# Os12g0489100 (Ubiquitin carboxyl-terminal hydrolase) in Oryza sativa [Q0INA3]

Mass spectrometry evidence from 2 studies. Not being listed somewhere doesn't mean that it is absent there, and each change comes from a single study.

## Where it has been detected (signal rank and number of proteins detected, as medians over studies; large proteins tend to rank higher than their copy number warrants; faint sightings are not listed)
  shoot: rank 820 of 4300 (1 study)
  shoot (Oryza sativa with Rhizoctonia solani): rank 850 of 4300 (1 study)
  seedling: rank 1400 of 4200 (1 study)

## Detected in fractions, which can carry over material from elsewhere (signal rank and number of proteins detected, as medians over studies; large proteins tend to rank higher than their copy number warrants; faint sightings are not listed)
  shoot, extracellular vesicles: rank 1200 of 3900 (1 study)